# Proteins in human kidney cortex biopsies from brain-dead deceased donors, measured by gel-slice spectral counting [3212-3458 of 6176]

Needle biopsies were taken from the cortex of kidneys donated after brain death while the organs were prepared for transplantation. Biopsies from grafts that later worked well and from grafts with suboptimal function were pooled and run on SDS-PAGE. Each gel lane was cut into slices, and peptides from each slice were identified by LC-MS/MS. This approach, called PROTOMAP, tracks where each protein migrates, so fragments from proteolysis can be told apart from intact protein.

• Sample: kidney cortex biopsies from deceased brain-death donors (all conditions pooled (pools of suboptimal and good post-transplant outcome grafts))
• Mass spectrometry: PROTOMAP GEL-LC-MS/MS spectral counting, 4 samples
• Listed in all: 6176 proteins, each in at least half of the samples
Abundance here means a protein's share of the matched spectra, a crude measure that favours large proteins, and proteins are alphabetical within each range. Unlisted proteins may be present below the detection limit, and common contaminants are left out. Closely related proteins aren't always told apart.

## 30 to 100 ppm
• A1CF
• AARSD1
• ABCC3
• ABCF2
• ABHD12
• ABHD6
• AHCYL2
• AKR1B10
• ALPL
• AMDHD1
• AP3S1
• AP3S2
• APP
• ARF5
• ARMC8
• ARMCX1
• ARSF
• ATG3
• AUP1
• BCAR1
• BIRC6
• C11orf52
• C12orf57
• C2CD5
• CASKIN2
• CBX5
• CCDC127
• CCDC90B
• CDH5
• CETN2
• CHKB
• CHMP1A
• CHMP2B
• CIAO1
• CLEC3B
• COMMD4
• COPS8
• COQ10B
• COX11
• COX15
• COX7C
• CPSF3
• CRNKL1
• CSNK2B
• CTPS2
• CUL4B
• CYP7B1
• DAB2IP
• DENND4C
• DGUOK
• DHX36
• DNAJB11
• DNAJC19
• DOCK6
• DPT
• DTD1
• DTNB
• DTX3L
• EIF2B3
• EIF2B4
• EIF3J
• EIF3K
• EIPR1
• ELMO2
• ELOVL1
• EMC2
• EMC4
• EMG1
• EML3
• ENPP3
• ETF1
• FAM114A1
• FAM98A
• FARS2
• FOXRED1
• FUCA2
• FUOM
• GATD1
• GCA
• GET4
• GGCX
• GIMAP1
• GIMAP4
• GLOD5
• GLUL
• GLYCTK
• GOLGA7
• GOLM1
• GOSR2
• GRB14
• GTF3C4
• GTPBP6
• H1-3
• H1-5
• HEATR1
• HTATIP2
• IDI1
• IFIT1
• IFITM1
• IGFBP7
• INPPL1
• IRF2BPL
• ITGB3
• KIAA1191
• KIFBP
• KLC2
• LAGE3
• LMAN2L
• LMF2
• LRRC57
• LSM3
• MAP2K4
• MAPKAPK2
• MAVS
• ME1
• MICAL3
• MLST8
• MMRN2
• MRPL20
• MRPL4
• MRPL40
• MRPS14
• MRPS15
• MRPS6
• MTFR1L
• MTMR10
• MTMR12
• MTRES1
• MYBBP1A
• NAA50
• NASP
• NCK1
• NDUFA3
• NDUFB11
• NHP2
• NISCH
• NMNAT1
• NPL
• NRIP2
• NRM
• NSDHL
• NTN4
• NUCB2
• NUCKS1
• NUDCD2
• NUDT19
• NUDT8
• NUP160
• OSBPL1A
• OXNAD1
• PABPN1
• PAK1
• PARD3
• PARS2
• PCIF1
• PCM1
• PDF
• PFDN6
• PHLDB1
• PHYKPL
• PIK3C3
• PKN2
• PLD3
• PLOD2
• POFUT1
• PPAT
• PPM1B
• PPP6R3
• PREB
• PRKACB
• PRPF4
• PRPS1
• PSMB9
• PTPRC
• RAB17
• RAD21
• RALGAPA2
• RAP1A
• RARS2
• RASIP1
• RBP2
• RBX1
• RIC8A
• RNASE4
• RNASEL
• RNF114
• RPE
• RPL39
• RRP12
• RUSF1
• S100A13
• SBF2
• SCAMP1
• SDF4
• SEC61B
• SEPTIN8
• SERINC1
• SH3BGRL2
• SIGIRR
• SLC16A4
• SLC27A4
• SLC28A1
• SLC30A7
• SLC39A14
• SLC39A7
• SLC6A6
• SMPD1
• SMTN
• SNRNP40
• SNX18
• SRM
• SRP19
• ST14
• STX18
• SUPT5H
• SYK
• TATDN1
• TBC1D10A
• TBCK
• TCEAL3
• TIMM17B
• TIMM8B
• TK2
• TMEM167A
• TMSB4X
• TNPO2
• TRAPPC1
• TRIM2
• TRIM47
• TRIM56
• TRIP12
• TTC39B
• TTN
• TUBB2A
• U2AF1
• UBE3C
• UBL5
• UBLCP1
• UGT3A1
• UNC5CL
• VPS8
• WDR37
• WDR77
• XPOT
• XRCC1
• ZC3H11A
• ZC3H15